**Xanthosine 5'-monophosphate**

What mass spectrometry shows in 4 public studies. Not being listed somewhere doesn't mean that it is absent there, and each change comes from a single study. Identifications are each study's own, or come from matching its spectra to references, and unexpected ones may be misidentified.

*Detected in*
MDCK cells (Canis lupus familiaris): 1 study
RKO cells (Homo sapiens): 1 study
tumor-infiltrating neutrophils (Mus musculus): 1 study
cultured kidney cells (Mus musculus): 1 study
right atrium (Rattus norvegicus): 1 study